Plasminogen (PLG), Gallus gallus [F1NWX6]

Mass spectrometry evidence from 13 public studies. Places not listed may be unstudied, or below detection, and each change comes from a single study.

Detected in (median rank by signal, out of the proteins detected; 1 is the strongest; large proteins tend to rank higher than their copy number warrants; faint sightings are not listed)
blood plasma: no. 35 of 410 (2 studies, 34 to 36)
egg yolk: no. 24 of 58 (1 study)
bursa of Fabricius (Gallus gallus with Reticuloendotheliosis virus): no. 420 of 5600 (1 study)
liver: no. 1100 of 5300 (1 study)
breast muscle: no. 860 of 1300 (1 study)
brain: no. 2000 of 6300 (1 study)
midbrain: no. 3300 of 5800 (1 study)

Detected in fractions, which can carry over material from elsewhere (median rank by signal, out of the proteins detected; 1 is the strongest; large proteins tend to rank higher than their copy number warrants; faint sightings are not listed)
egg yolk, extracellular vesicles: no. 24 of 290 (2 studies, 24 to 25)
DT40 cells, chromatin: no. 440 of 4200 (1 study)

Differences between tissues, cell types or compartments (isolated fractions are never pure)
migrasomes (collagen) vs cell body — Gallus gallus embryo cells — 2.9-fold higher (n=3)

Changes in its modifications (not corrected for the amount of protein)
S144 phosphorylation (F1NWX6): diapause (cold storage at 16 °C for about a week) vs fresh — chicken embryos (blastoderm) — 1.4-fold higher (n=3)
S144 phosphorylation (F1NWX6): 4 h incubation at 37.8 °C vs diapause — chicken embryos (blastoderm) — 1.4-fold lower (n=3)